# Drosophila melanogaster AT30094p (Dmel\CG31717)

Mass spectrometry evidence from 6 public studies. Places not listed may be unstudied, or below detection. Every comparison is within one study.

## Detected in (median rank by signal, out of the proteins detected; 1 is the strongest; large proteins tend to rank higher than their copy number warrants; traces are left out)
* testis — no. 3100 of 5700 (1 study)
* S2R+ cells — no. 2700 of 4300 (1 study)

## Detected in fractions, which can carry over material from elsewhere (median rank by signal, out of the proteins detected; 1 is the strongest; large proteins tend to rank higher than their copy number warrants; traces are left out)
* Kc167 cells, nucleus — no. 820 of 3600 (1 study)

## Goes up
* salm knockdown vs wild type, in indirect flight muscles of adult Drosophila melanogaster: 2.9-fold (n=2)

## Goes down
* POLγ exonuclease-deficient mtDNA mutator vs tamas wild-type control, in whole third instar Drosophila melanogaster larvae: quantified only in tamas control (n=4)

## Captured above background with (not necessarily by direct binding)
* detour:GFP pull-down vs GFP alone, in anti-GFP pull-downs from Drosophila S2 cells vs anti-GFP pull-downs from Drosophila S2 cells expressing GFP: quantified only in detour:GFP (n=3)